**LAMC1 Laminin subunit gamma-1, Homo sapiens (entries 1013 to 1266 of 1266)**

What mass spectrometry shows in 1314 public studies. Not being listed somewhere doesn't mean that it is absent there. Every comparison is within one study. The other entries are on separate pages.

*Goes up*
- hepatocellular carcinoma tumor vs adjacent non-tumorous liver — immune cell-depleted cell pellets (tumor, hepatocyte and stromal cells) from liver tissue of patients with hepatocellular carcinoma — 2.1x (n=29)
- severe alcohol-related hepatitis vs healthy liver — RIPA-soluble protein fraction of human liver tissue — 15x (n=11)
- alcohol-related cirrhosis vs healthy liver — RIPA-soluble protein fraction of human liver tissue — 8.1x (n=11)
- severe alcohol-related hepatitis vs alcohol-related cirrhosis — RIPA-soluble protein fraction of human liver tissue — 1.8x (n=12)
- severe alcohol-related hepatitis vs healthy liver — RIPA-insoluble protein fraction of human liver tissue — 8.4x (n=11)
- 10 nM R1881 vs ethanol vehicle — human LNCaP cells grown in charcoal-stripped serum medium — 1.8x (n=3)
- TGF-β1 vs untreated — human LX-2 hepatic stellate cell line lysates — 1.9x (n=6)
- TGF-β1 (10 days) vs untreated — human MCF10A cells — 2.1x (n=2)
- FGF2 (24 h) vs control — human MCF-7 breast cancer cells — 1.7x (n=3)
- STARD7 shRNA knockdown vs control shRNA — human MCF7 breast cancer cells — 1.8x (n=3)
- long-term estrogen-deprived (LTED) cells in their own estrogen-free medium vs parental cells in normal medium — human MCF7 breast cancer cells — 2.4x (n=3)
- tamoxifen-resistant (TAMR) cells with 4-hydroxytamoxifen vs parental cells in normal medium — human MCF7 breast cancer cells — 2x (n=3)
- long-term estrogen deprivation vs parental regular medium — human MCF7 breast cancer cells — 1.6x (n=3)
- palbociclib (7 days) vs DMSO, in serum-containing medium — human MDA-MB-231 breast cancer cells — 1.8x (n=2)
- palbociclib (7 days) vs DMSO, serum-free medium for the last 24 h — human MDA-MB-231 breast cancer cells — 1.4x (n=3)
- MDA-MB-231 triple-negative breast cancer cells vs non-tumorigenic MCF-10A cells — human MDA-MB-231 breast cancer cells vs human MCF-10A breast epithelial cells — 1.6x (n=9)
- RMC-7977 (168 h) vs DMSO — human PANC-1 pancreatic cancer cells — 2x (n=3)
- day 59 duct-like organoids vs day 13 pancreatic progenitors — pancreatic cells differentiated in vitro from human embryonic stem cell line HUES8 — 2x (n=3)
- CHI3L1 overexpression vs empty vector — patient-derived glioblastoma cell lines grown as neurospheres — 2.5x (n=5)
- day 3 vs day 0 of neuronal induction, 3D culture — human ReNcell neural stem cells differentiated into neurons — 2.2x (n=2)
- day 8 vs day 0 of neuronal induction, 3D culture — human ReNcell neural stem cells differentiated into neurons — 2.6x (n=2)
- day 18 vs day 0 of neuronal induction, 3D culture — human ReNcell neural stem cells differentiated into neurons — 3.2x (n=2)
- differentiated vs undifferentiated, wild type — human SH-SY5Y neuroblastoma cells — 1.5x (n=3)
- FT671 vs DMSO, undifferentiated — human SH-SY5Y neuroblastoma cells — 2.4x (n=3)
- retinoic acid in 10% FBS for 6 days vs undifferentiated — human SH-SY5Y neuroblastoma cells — 2.3x (n=3)
- retinoic acid then retinoic acid plus TPA in 10% FBS for 6 days vs undifferentiated — human SH-SY5Y neuroblastoma cells — 2.2x (n=3)
- 2 days after wounding vs 1 day after wounding — full-thickness skin biopsies from leg wounds of healthy older adults — 1.6x (n=14)
- leiomyosarcoma vs undifferentiated pleomorphic sarcoma — formalin-fixed paraffin-embedded soft tissue sarcoma tumours from patients — 2.8x (n=10)
- sham-irradiated cultures at 7 days vs 1 day — 3D aggregates of human embryonic stem cell-derived cardiomyocytes (H9 line), 60 days old — 1.8x (n=5)
- FB23-2 (8 µM, 24 h) vs DMSO — patient-derived SU-DIPGXIII diffuse midline glioma cells — 2.5x (n=3)
- semantic dementia vs non-demented controls — laser-microdissected grey matter of temporal cortex from human post-mortem brain — 1.7x (n=22)
- Semliki Forest virus infection vs mock — human THP-1 cells — 4.4x (n=4)
- CPSF6 knockdown vs non-silencing control, both at 39 °C — human U-2 OS osteosarcoma cells — 1.7x (n=4)
- TBXT-inhibiting DARPin D4 vs control DARPin E3_5, both with non-targeting sgRNA — human UM-Chor1 chordoma cells expressing Cas9 — 1.6x (n=3)
- 1 nM R1881 for 28 h vs DMSO — human VCaP prostate cancer cells after 2 days in hormone-deprived medium — 1.5x (n=3)
- MS chronic inactive lesion vs control white matter — laser-microdissected formalin-fixed post-mortem human brain tissue — 2.7x (n=3)
- RAD23B siRNA vs non-targeting control siRNA, in etoposide-induced senescent cells — human WI-38 fibroblasts made senescent by etoposide treatment — 1.4x (n=4)
- RAD23B siRNA vs non-targeting control siRNA, in replicatively senescent cells — human WI-38 fibroblasts replicatively senescent at population doubling level 68 — 1.4x (n=4)

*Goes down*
- 22Rv1 prostate cancer cells vs benign RWPE-1 cells, both in MEM — human 22Rv1 prostate cancer cells vs human RWPE-1 benign prostate epithelial cells — 2.7x (n=3)
- dBET6-resistant vs parental — human A1847 ovarian cancer cells — 1.8x (n=4)
- thalidomide-degrader-resistant vs parental — human A1847 ovarian cancer cells — 1.6x (n=4)
- vemurafenib (24 h) vs untreated — human A375 melanoma cells — 1.8x (n=3)
- riboflavin-deficient vs 1 µM riboflavin medium, 144 h — human A375 melanoma cells — 2.3x (n=5)
- CR-1-31-B (10 nM, 36 h) vs DMSO — human A375 melanoma cells — 3x (n=4)
- CR-1-31-B (10 nM, 36 h) vs DMSO — BRAF-inhibitor-resistant human A375R melanoma cells selected with PLX4032 — 4.9x (n=4)
- PR8 wild-type influenza A virus infection vs mock — human A549 cells — 4.7x (n=6)
- PR8 virus with NS1 F103/M106 infection vs mock — human A549 cells — 3.4x (n=6)
- influenza A virus infection (18 h) vs mock — human A549 cells — 1.9x (n=3)
- SARS-CoV-2 infection (24 h) vs uninfected — human A549-ACE2 cells — 1.5x (n=2)
- adrenocortical tumour vs normal adrenal tissue — adrenal gland tissue from children — 2.3x (n=32)
- about 26 weeks vs about 20 weeks of gestation — albumin-depleted amniotic fluid from pregnant women — 2.3x (n=7)
- about 31-33 weeks vs about 20 weeks of gestation — albumin-depleted amniotic fluid from pregnant women — 3.1x (n=7)
- term vs second trimester gestation — extracellular vesicles isolated from human amniotic fluid — 6x (n=6)
- Y-39983 ROCK inhibitor (1 µM, 48 h) vs vehicle control — human ARPE-19 retinal pigment epithelial cells — 1.6x (n=3)
- SARS-CoV-2 infection vs mock — primary human brain astrocytes cultured from healthy cortical tissue — 1.4x (n=3)
- HIV-1 and SARS-CoV-2 co-infection vs mock — primary human brain astrocytes cultured from healthy cortical tissue — 1.5x (n=3)
- CHIR99021 plus IFN-gamma vs untreated — concentrated conditioned medium of human bone marrow-derived multipotent stromal cells cultured in serum-free medium — 1.5x (n=4)
- CHIR99021 plus IFN-gamma vs IFN-gamma alone — concentrated conditioned medium of human bone marrow-derived multipotent stromal cells cultured in serum-free medium — 1.6x (n=4)
- prototypic OROV BeAn infection vs mock — brain organoids derived from human induced pluripotent stem cells — quantified only in Mock (n=3)
- novel reassortant OROV infection vs mock — brain organoids derived from human induced pluripotent stem cells — quantified only in Mock (n=3)
- triple-negative breast tumor vs matched adjacent non-tumor tissue — surgically resected breast tissue from patients with triple-negative breast cancer — 4.8x (n=9)
- DZNep vs vehicle, SARS-CoV-2 infected — primary normal human bronchial epithelial cells (NHBE) grown in culture — 1.7x (n=6)
- KIF3A knockdown vs control siRNA — human BT-12 atypical teratoid/rhabdoid tumor cells — 1.5x (n=4)
- SARS-CoV-2 infection (24 h) vs mock — human Calu-3 cells — 1.7x (n=3)
- ancestral SARS-CoV-2 (3 days) vs UV-inactivated ancestral virus — human Calu-3 lung adenocarcinoma cells — 1.3x (n=3)
- development group (neonates and infants) vs children and adults — brain microvessels isolated from post-mortem human cortex — 1.7x (n=10)
- day 25 vs day 0 of differentiation — human cerebral organoids derived from stem cells — 1.7x (n=4)
- day 43 vs day 0 of differentiation — human cerebral organoids derived from stem cells — 2.5x (n=4)
- day 70 vs day 0 of differentiation — human cerebral organoids derived from stem cells — 2.9x (n=4)
- day 120 vs day 0 of differentiation — human cerebral organoids derived from stem cells — 2.7x (n=4)
- 0.1% blood spike-in vs no blood — cerebrospinal fluid from human donors — 2x (n=4)
- 1% blood spike-in vs no blood — cerebrospinal fluid from human donors — 7x (n=4)
- subarachnoid hemorrhage vs control — cerebrospinal fluid from human patients — 1.5x (n=4)
- primary colorectal cancer tumour vs normal colon tissue — formalin-fixed paraffin-embedded tissue from colorectal cancer patients — 2.4x (n=16)
- wild-type anastellin (30 µM, 24 h) vs untreated — conditioned basal media from primary human coronary artery smooth muscle cells — 3.7x (n=3)
- cortical organoids (IDMA medium) vs undifferentiated iPSCs — 10-week cortical organoids differentiated from human induced pluripotent stem cells vs human induced pluripotent stem cells (UCLiOO017-A-1 line) — quantified only in iPSC (n=3)
- covalent PIN1 inhibitor CL41 vs DMSO — cultured human cells — 1.5x (n=2)
- Torin vs DMSO — cultured human cells (FamC set) — 1.4x (n=4)
- cysteine vs untreated — human cultured cells — 1.6x (n=3)
- DTT vs untreated — human dermal fibroblasts — 1.6x (n=3)
- DTT vs no DTT, both with PDGF — human dermal fibroblasts — 1.5x (n=3)
- 14 days of differentiation (PBS) vs undifferentiated — human neural stem cells differentiated in culture for 14 days vs human neural stem cells in culture — 2.9x (n=3)
- 30 days of differentiation vs undifferentiated stem cells — human neocortex-derived neuroepithelial stem cell cultures — 2.5x (n=3)
- 60 days of differentiation vs undifferentiated stem cells — human neocortex-derived neuroepithelial stem cell cultures — 2.3x (n=3)
- 90 days of differentiation vs undifferentiated stem cells — human neocortex-derived neuroepithelial stem cell cultures — 3.2x (n=3)
- 120 days of differentiation vs undifferentiated stem cells — human neocortex-derived neuroepithelial stem cell cultures — 6.2x (n=2)
- embryoid bodies vs iPSCs — embryoid bodies differentiated from human hi12 iPSCs vs human hi12 induced pluripotent stem cells — 2.1x (n=3)
- V8 protease (24 h) vs vehicle control — culture medium of human HaCaT keratinocytes — 1.8x (n=5)
- MRPS27 knockout vs wild type — human HEK293 cells — 2x (n=4)
- MRPS31 knockout vs wild type — human HEK293 cells — 2.6x (n=4)
- BI03058451 (1 µM, 24 h) vs DMSO — human HEK293 cells — 2.6x (n=3)
- cycloheximide (100 µg/ml, 24 h) vs DMSO — human HEK293 cells — 2.6x (n=3)
- CC-885 (1 µM, 24 h) vs DMSO — human HEK293 cells — 2.6x (n=3)
- hypoxia (1% O2, 1 week) vs normoxia (21% O2) — human HEK293 wild-type cells — 2.6x (n=3)
- doxycycline-induced SPG7 E409Q vs uninduced (DMSO) — human HEK cells with inducible His-tagged SPG7 — 1.9x (n=5)
- 10-fold excess cysteine vs complete medium (24 h) — human HEK293T cells — 1.8x (n=4)
- MLN4924 vs DMSO in cysteine-free medium — human HEK293T cells — 1.6x (n=4)
- cysteine-free vs cysteine-containing medium, LRRC58 siRNA — human HEK293T cells — 1.7x (n=3)
- HNF4A DNA-binding domain deletion vs wild type, at day 9 — hepatic progenitor cells (day 9 of differentiation) derived from human embryonic stem cells — 3.3x (n=4)
- HNF4A SUMO consensus motif mutant (K365R, D367A) vs wild type, at day 9 — hepatic progenitor cells (day 9 of differentiation) derived from human embryonic stem cells — 1.9x (n=4)
- HNF4A DNA-binding domain deletion vs wild type, at day 16 — immature hepatocytes (day 16 of differentiation) derived from human embryonic stem cells — 1.9x (n=4)
- acetaminophen plus interleukin-6 vs interleukin-6 alone — human HepG2 hepatoma cells — 1.6x (n=3)
- diclofenac plus interleukin-6 vs interleukin-6 alone — human HepG2 hepatoma cells — 1.6x (n=3)
- MVA infection (8 h) vs mock-infected — human HFFF-TERT telomerase-immortalised foreskin fibroblasts — 1.4x (n=2)
- MVA infection (12 h) vs mock-infected — human HFFF-TERT telomerase-immortalised foreskin fibroblasts — 1.5x (n=2)
- MVA infection (18 h) vs mock-infected — human HFFF-TERT telomerase-immortalised foreskin fibroblasts — 1.5x (n=2)
- MVA infection with cytosine arabinoside (18 h) vs mock-infected — human HFFF-TERT telomerase-immortalised foreskin fibroblasts — 1.7x (n=2)
- 5 uM alpha-amanitin (24 h) vs DMSO control — secretome (conditioned medium) of human Huh-7 cells — 2.6x (n=2)
- hypoxia (24 h) vs normoxia, both vehicle control — human HUVEC-CS endothelial cells cultured in SILAC medium — 3.1x (n=3)
- Ngn2-induced neurons (18 days) vs hiPSCs — human hiPSC-derived Ngn2-induced neurons vs human hiPSCs — 1.6x (n=2)
- 9 days of differentiation vs undifferentiated iPSCs — human iPSC-derived NGN2-induced glial-free excitatory neurons (igNeurons) differentiated from iPSCs — 6.2x (n=3)
- day 15 vs day 9 of differentiation — human iPSC-derived NGN2-induced glial-free excitatory neurons (igNeurons) differentiated from iPSCs — 1.7x (n=3)
- day 40 neurons vs undifferentiated iPSCs — human iPSC-derived NGN2-induced glial-free excitatory neurons (igNeurons) differentiated from iPSCs — 10x (n=3)
- day 7 of neuronal induction vs undifferentiated iPSCs — human iPSC-derived cells carrying doxycycline-inducible NGN2, cultured feeder-free — 5.3x (n=3)
- day 14 of neuronal induction vs undifferentiated iPSCs — human iPSC-derived cells carrying doxycycline-inducible NGN2, cultured feeder-free — 3.5x (n=3)
- day 7 of neuronal differentiation vs undifferentiated iPSCs — human KOLF2.1J iPSCs differentiated into neurons in culture — 3.4x (n=5)
- day 10 of neuronal differentiation vs undifferentiated iPSCs — human KOLF2.1J iPSCs differentiated into neurons in culture — 5.3x (n=5)
- day 14 of neuronal differentiation vs undifferentiated iPSCs — human KOLF2.1J iPSCs differentiated into neurons in culture — 7.3x (n=5)
- day 21 of neuronal differentiation vs undifferentiated iPSCs — human KOLF2.1J iPSCs differentiated into neurons in culture — 12x (n=5)
- day 28 of neuronal differentiation vs undifferentiated iPSCs — human KOLF2.1J iPSCs differentiated into neurons in culture — 20x (n=5)
- day 1 vs day 0 of doxycycline-induced NGN3 differentiation — human NGN3-inducible iPSC-derived neurons (NGN3m line) differentiated in culture — 1.8x (n=3)
- apical-out suspension culture vs Matrigel culture, both in differentiation medium for 6 days — human jejunal enteroids derived from adult stem cells — 2.4x (n=4)
- erdafitinib-resistant vs parental — human JMSU1 bladder cancer cells — 3.2x (n=3)
- pitavastatin plus GGPP vs pitavastatin alone, in BRAF-inhibitor resistant cells — human K029A melanoma cells — 1.4x (n=3)
- day 34 vs day 22 of differentiation — kidney organoids differentiated from human induced pluripotent stem cells — 1.9x (n=3)
- differentiation day 1 (24 h) vs proliferating myoblasts (day -1) — immortalized human KM155C25 skeletal muscle satellite cells — 1.7x (n=3)
- differentiation day 2 (48 h) vs proliferating myoblasts (day -1) — immortalized human KM155C25 skeletal muscle satellite cells — 1.7x (n=3)
- HFrEF without right ventricular dysfunction vs non-failing donor hearts — left ventricular myocardium of human hearts — 2.5x (n=10)
- HFrEF with right ventricular dysfunction vs non-failing donor hearts — left ventricular myocardium of human hearts — 2.5x (n=10)
- hepatocellular carcinoma vs intrahepatic cholangiocarcinoma on normal liver — fresh-frozen tumour tissue from patients with liver or bile duct cancers — 1.8x (n=6)
- lung tumor vs normal tumor-adjacent tissue — lung tissue of non-small cell lung cancer patients — 2.4x (n=25)
- CL1-5 cell line vs CL1-0 cell line — membrane proteins from human lung adenocarcinoma cell lines — 2.4x (n=3)
- classical Hodgkin lymphoma cells vs small lymphocytic lymphoma cells — laser-microdissected cells from FFPE lymph node tissue of a patient with composite lymphoma — 2.2x (n=4, technical repeats)
- IFNγ (250 U/ml, 48 h) vs untreated — human MD55A3 melanoma cells — 3.6x (n=2)
- palbociclib (7 days) vs DMSO — serum-free culture medium of human MDA-MB-231 breast cancer cells — 1.5x (n=3)
- Melbourne Medium vs conventional DMEM, both in 2D culture — human MDA-MB-231 breast cancer cells — 2.5x (n=4)
- TR-57 (150 nM, 48 h) vs DMSO vehicle — human MDA-MB-231 triple-negative breast cancer cells — 1.6x (n=11)
- formalin-fixed paraffin-embedded vs fresh frozen preservation — WHO grade I meningioma tumour tissue from patients — 2.8x (n=8)
- PMA (96 h) vs untreated — human MO3.13 oligodendroglial cell line — 1.6x (n=3)
- DNMT3L knockout vs wild type — chromatin-enriched fraction of human H9 naive pluripotent stem cells — 1.7x (n=3)
- radioresistant OE33R vs parental radiosensitive OE33P — human OE33 oesophageal adenocarcinoma cells — 1.9x (n=4)
- MEK inhibitor (72 h) vs DMSO — human high-grade serous ovarian cancer cells — 1.8x (n=3)
- SHP099 vs DMSO — conditioned medium of human pancreatic stellate cells — 1.9x (n=3)
- diclofenac (6 h) vs untreated — primary human hepatocytes in culture — 1.5x (n=3)
- STAU1 knockdown vs control — human RD embryonal rhabdomyosarcoma cells — 2x (n=3)
- HFrEF without right ventricular dysfunction vs non-failing donor hearts — right ventricular myocardium of human hearts — 2.5x (n=10)
- HFrEF with right ventricular dysfunction vs non-failing donor hearts — right ventricular myocardium of human hearts — 2.4x (n=10)
- 10 µM TBBPA vs DMSO (8 days) — in vitro differentiated human SGBS adipocytes — 1.7x (n=4)
- PRDX6 knockout vs wild type — human SNU475 hepatocarcinoma cells — quantified only in wild type (n=4)
- periprosthetic joint infection vs non-infectious arthroplasty failure — sonicate fluid from arthroplasty components removed at revision surgery from people — 1.6x (n=24)
- TNF plus cycloheximide (24 h) vs before treatment — culture supernatant of human THP-1 cells — 1.8x (n=4)
- MVA infection (4 h) vs mock-infected (4 h) — PMA-differentiated human THP-1 macrophages — 1.4x (n=2)
- MVA infection (12 h) vs mock-infected (12 h) — PMA-differentiated human THP-1 macrophages — 1.9x (n=2)
- MVA infection with cytosine arabinoside (12 h) vs mock-infected (12 h) — PMA-differentiated human THP-1 macrophages — 2x (n=2)
- heat-inactivated MVA (12 h) vs mock-infected (12 h) — PMA-differentiated human THP-1 macrophages — 1.7x (n=2)
- DON vs untreated — human U1 promonocytic cells latently infected with HIV-1 — 1.6x (n=3)
- DON plus prostratin vs untreated — human U1 promonocytic cells latently infected with HIV-1 — 1.9x (n=3)
- 32 °C vs 37 °C in CPSF6 knockdown cells — human U-2 OS osteosarcoma cells — 2x (n=4)
- DON vs untreated — human U937 promonocytic cells — 1.6x (n=3)
- laminar shear stress vs static — human umbilical vein endothelial cells (HUVEC) cultured under flow or static conditions — 1.5x (n=4)
- CKD stage 3 vs healthy controls — urine of adult people — 3.5x (n=6)
- CKD stage 5 vs healthy controls — urine of adult people — 8.9x (n=6)
- CKD stage 5 vs CKD stage 1 — urine of adult people — 5.8x (n=9)
- recipients 4 weeks after transplantation vs donors before transplantation — urine of people in living kidney transplantation — 1.6x (n=23)
- reconditioning with whole blood vs decellularized — tissue-engineered human veins — 1.3x (n=15)

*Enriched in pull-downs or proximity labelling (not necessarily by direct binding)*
- AHA-labeled newly synthesized protein enrichment vs methionine-only negative control, both untreated — newly synthesized proteins enriched by click chemistry from culture medium of human A375 melanoma cells — 37x (n=4)
- HA-calnexin pull-down vs HA tag alone, mock-infected — anti-HA pull-downs from human A549 cells constitutively expressing HA-tagged proteins — 460x (n=4)
- NCAP-GFP-His pull-down vs GFP-His alone, both after 100 µM arsenite for 1 h — anti-His pull-downs from human A549 lung carcinoma cells transfected with GFP-His-tagged constructs — 2.7x (n=3)
- NCAP-GFP-His pull-down vs GFP-His alone, both untreated — anti-His pull-downs from human A549 lung carcinoma cells transfected with GFP-His-tagged constructs — 2.8x (n=3)
- calnexin-HA pull-down vs untagged-cell pull-down, mock-infected — anti-HA pull-downs of ER-enriched post-mitochondrial fractions from human A549 cells — 3.3x (n=6)
- p62 pull-down vs IgG control, untreated cells — anti-p62 immunoprecipitates from human A549 cells vs IgG control immunoprecipitates from human A549 cells — 9.8x (n=4)
- TMEM192-HA Lyso-IP of wild type cells vs cells without HA tag — anti-HA Lyso-IP from human ARPE19 cells — 6.1x (n=4)
- StcE E447D pull-down vs unenriched lysate — StcE E447D mucin pull-downs from human Capan-2 pancreatic cancer cell lysate vs human Capan-2 pancreatic cancer cell lysate — 87x (n=3)
- IL-12alpha co-IP vs empty vector, both UV-irradiated — co-immunoprecipitates from transfected human cells — 50x (n=3)
- IL-23alpha co-IP vs empty vector, both UV-irradiated — co-immunoprecipitates from transfected human cells — 48x (n=3)
- TurboID-KCNK3 pull-down vs YFP or empty-vector control — streptavidin pull-downs of biotinylated proteins from human cells expressing TurboID constructs — quantified only in TurboID-KCNK3 (n=4)
- tcDNA phosphorothioate SSO pull-down vs beads alone — streptavidin bead pull-downs from lysates of differentiated human KM571 muscle cells — quantified only in tcDNA SSO (n=3)
- tcDNA TSB-C1 pull-down vs beads alone — streptavidin bead pull-downs from lysates of differentiated human KM571 muscle cells — quantified only in tcDNA TSB-C1 (n=3)
- tcDNA TSB-T3 pull-down vs beads alone — streptavidin bead pull-downs from lysates of differentiated human KM571 muscle cells — quantified only in tcDNA TSB-T3 (n=3)
- HA lysosome IP vs FLAG control IP, both DMSO-treated — lysosome immunoprecipitates (LysoIP, HA-tagged) from patient-derived glioblastoma stem-like cells vs FLAG-tag control immunoprecipitates from patient-derived glioblastoma stem-like cells — 2.2x (n=4)
- HA lysosome IP vs FLAG control IP, both mepazine-treated — lysosome immunoprecipitates (LysoIP, HA-tagged) from patient-derived glioblastoma stem-like cells vs FLAG-tag control immunoprecipitates from patient-derived glioblastoma stem-like cells — 4.7x (n=4)
- biotinylated glycoproteins vs non-biotinylated background, parental cells — culture medium of human 293T cells — 46x (n=4)
- biotinylated glycoproteins vs non-biotinylated background, TECPR2 mutant cells — culture medium of human 293T cells — 92x (n=4)
- biotinylated glycoproteins vs non-biotinylated background, parental cells — cell surface of human 293T cells — 57x (n=4)
- biotinylated glycoproteins vs non-biotinylated background, TECPR2 mutant cells — cell surface of human 293T cells — 96x (n=4)
- GPER1-APEX2 proximity labelling vs APEX2-NES control — streptavidin pull-downs of biotinylated proteins from human HEK293T cells transiently expressing APEX2 fusion proteins — 41x (n=3)
- GPER1-APEX2 with estradiol vs APEX2-NES control — streptavidin pull-downs of biotinylated proteins from human HEK293T cells transiently expressing APEX2 fusion proteins — 43x (n=3)
- ER-tag anti-HA IP vs control-tag IP — human HEK293T cells expressing EMC3-mScarlet epitope-tag constructs — 390x (n=3)
- PRICKLE2 miniTurboID vs miniTurboID alone — streptavidin pull-downs of biotinylated proteins from human HEK293 T-REx cells expressing miniTurboID-V5 — 3x (n=5)
- MBD3-3xFLAG pull-down vs untagged control pull-down — anti-FLAG pull-downs from nuclear extract of human induced pluripotent stem cells — quantified only in MBD3-FLAG (n=3)
- Ac4GalNAz-labelled pull-down vs vehicle (DMSO) pull-down — streptavidin pull-downs of newly synthesized extracellular matrix proteins from human NCI-H358 lung carcinoma cell tumoroids — 2.4x (n=4)
- StcE E447D pull-down vs unenriched lysate — StcE E447D mucin pull-downs from human OVCAR-3 ovarian cancer cell lysate vs human OVCAR-3 ovarian cancer cell lysate — 150x (n=3)
- endocytosed biotinylated capture vs control capture, hypoxia — streptavidin pull-downs from patient-derived glioblastoma culture U3047MG — 6.4x (n=3)
- endocytosed biotinylated capture vs control capture, hypoxia — streptavidin pull-downs from patient-derived glioblastoma culture U3017MG — 5.1x (n=3)
- StcE E447D pull-down vs unenriched lysate — StcE E447D mucin pull-downs from human SK-BR-3 breast cancer cell lysate vs human SK-BR-3 breast cancer cell lysate — 2100x (n=3)

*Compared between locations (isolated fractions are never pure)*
- late vs early endosomes, infected without amphotericin B — Homo sapiens A549 cells — 1.6x lower (n=3)
- adipocyte-fraction EVs vs stromal vascular fraction EVs — Homo sapiens extracellular vesicles — 14x higher (n=11)
- primary adipocytes vs stromal vascular fraction — Homo sapiens — 5.6x higher (n=7)
- anion exchange late peak vs protein extract — guanidine-HCl extracts of thoracic aortic aneurysm tissue from patients — 3.6x lower (n=3)
- anion exchange early peak vs protein extract — guanidine-HCl extracts of thoracic aortic aneurysm tissue from patients — 6x lower (n=3)
- EV-rich SEC fraction vs bulk protein SEC fraction — Homo sapiens ascites — 9.4x higher (n=12)
- density fraction 4 (endo-lysosomal-enriched EVs) vs fraction 1 (plasma membrane-enriched EVs) — extracellular vesicles isolated by density gradient from postmortem brain tissue of individuals with Alzheimer's disease — 1.8x lower (n=8)
- density fraction 7 (mitochondria-enriched EVs) vs fraction 4 (endo-lysosomal-enriched EVs) — extracellular vesicles isolated by density gradient from postmortem brain tissue of individuals with Alzheimer's disease — 1.9x higher (n=8)
- immune-enriched vs tumor-enriched cellular neighborhood — archival FFPE triple-negative breast cancer tissue, laser-microdissected cellular neighborhoods — 3.2x lower (n=4)
- CAF secretome vs colorectal cancer cell secretome — Homo sapiens culture medium — 2.3x higher (n=9)
- cancer-associated fibroblasts vs cancer cell lines — Homo sapiens — 6.6x higher (n=3)
- P1 subpopulation vs unfractionated bulk sEVs — Homo sapiens cardiac progenitor cells extracellular vesicles — 62x lower (n=4)
- P2 subpopulation vs unfractionated bulk sEVs — Homo sapiens cardiac progenitor cells extracellular vesicles — 2.3x higher (n=4)
- P1 vs P2 subpopulation — small extracellular vesicles from human cardiac progenitor cell cultures, SEC-separated — 140x lower (n=4)
- P3 vs P2 subpopulation — small extracellular vesicles from human cardiac progenitor cell cultures, SEC-separated — 2.3x lower (n=4)
- artery vs adjacent parenchyma, non-demented control — Homo sapiens — quantified only in Control artery (n=4)
- isolated cerebral vessels vs bulk cortical tissue — cortical brain tissue of healthy adult humans — 33x higher (n=4)
- extracellular vesicles vs input CSF — Homo sapiens cerebrospinal fluid — 6.9x higher (n=2, technical repeats)
- nucleus vs cytoplasm in mock-infected cells — Homo sapiens cultured cells — 1.6x lower (n=4)
- cultured fibroblasts vs cultured keratinocytes — Homo sapiens — 1.9x higher (n=5)
- exomeres vs extracellular vesicle pellet, 2D culture — conditioned medium of human DiFi colorectal cancer cells — 2.5x higher (n=3)
- exomeres vs extracellular vesicle pellet, 3D culture — conditioned medium of human DiFi colorectal cancer cells — 9.4x higher (n=3)
- supermeres vs extracellular vesicle pellet, 3D culture — conditioned medium of human DiFi colorectal cancer cells — 2.9x higher (n=3)
- heavy EVs vs small EVs — conditioned medium of human DiFi colorectal cancer cells grown in a 3D hollow-fiber bioreactor — quantified only in Heavy EVs (n=4)
- non-vesicular fraction vs small EVs — conditioned medium of human DiFi colorectal cancer cells grown in a 3D hollow-fiber bioreactor — quantified only in Non-vesicular (n=4)
- embryonic stem cells vs foreskin fibroblasts — Homo sapiens — 1.8x lower (n=3)
- epithelium overlying fibroblastic foci vs IPF alveoli — laser-capture microdissected formalin-fixed lung tissue from humans — 4.2x lower (n=11)
- FOXJ1-positive vs FOXJ1-negative epithelium — laser-microdissected epithelial cells from human fallopian tube lesions and high-grade serous carcinoma — 2.6x lower (n=25)
- fibroblasts vs embryonic stem cells — Homo sapiens — 1.6x higher (n=3)
- fibroblastic foci vs IPF alveoli — laser-capture microdissected formalin-fixed lung tissue from humans — 1.5x higher (n=12)
- nuclear vs cytoplasmic fraction, mock-infected — Homo sapiens foreskin fibroblasts — 4.1x lower (n=3)
- tumor cell regions vs cancer-associated fibroblast regions — Homo sapiens — 12x lower (n=3)
- immortalized HCMEC/D3 cells vs primary HBMVEC — Homo sapiens — 1.7x lower (n=3)
- HCT116 vs HCT15 cells, both with BSA vehicle — Homo sapiens — 1.6x lower (n=6)
- nuclear fraction vs cytoplasmic fraction — Homo sapiens HEK293F cells — 1.9x lower (n=4)
- microsomes vs cell lysate — human HEK293T cells expressing cleavable epitope-tagged REEP5 — 2.4x higher (n=3)
- microsomes vs cell lysate — human HEK293T cells expressing cleavable epitope-tagged SEC61b — 2.4x higher (n=3)
- hepatic stellate cells vs hepatocytes — Homo sapiens — 56x higher (n=3)
- HT-29 cells vs iPSCs — Homo sapiens — 6.7x lower (n=3)
- Huh-7 Lunet hepatoma cells vs HEK293 cells — Homo sapiens — 6.6x higher (n=4)
- hiPS cells vs HEK293 cells, both carrying inducible KRAB-dCas9 — Homo sapiens — 4x higher (n=3)
- KURAMOCHI vs OVSAHO cells — Homo sapiens — 2.8x higher (n=6)
- KURAMOCHI vs NIHOVCAR3 cells — Homo sapiens — 3.4x higher (n=6)
- KURAMOCHI vs CAOV3 cells — Homo sapiens — 15x higher (n=6)
- liver sinusoidal endothelial cells vs hepatocytes — Homo sapiens — 32x higher (n=3)
- blood vessels vs alveoli — laser-microdissected formalin-fixed paraffin-embedded lung sections from people with idiopathic pulmonary fibrosis — 5.9x higher (n=3)
- MoVes vs small EVs — extracellular vesicles from human MDA-MB-231 breast cancer cells — 2.4x lower (n=3)
- extracellular vesicle fraction vs soluble factor fraction — serum-free conditioned medium of human MRC5 lung fibroblasts — 11x higher (n=5)
- nucleus vs whole cell input — human neural stem cells — 2x higher (n=4)
- nucleus vs cytosol — human neural stem cells — 1.9x higher (n=4)
- islets vs exocrine tissue, non-pregnant — Homo sapiens — 1.6x lower (n=6)
- stroma vs tumor epithelium — Homo sapiens — 2.8x higher (n=15)
- large EVs vs small EVs, both from non-demented controls — Homo sapiens prefrontal cortex — quantified only in control small EVs (n=3, technical repeats)
- RKO cells vs iPSCs — Homo sapiens — 6.3x lower (n=3)
- skull vs pelvis — Homo sapiens — 2.8x higher (n=15)
- skull vs vertebra — Homo sapiens — 1.8x higher (n=15)
- tumor cell compartment vs stroma compartment, primary tumor — Homo sapiens — 40x lower (n=12)
- subacromial bursa vs supraspinatus tendon — Homo sapiens — 1.9x higher (n=7)
- whole adipose tissue vs stromal vascular fraction — Homo sapiens — 12x higher (n=7)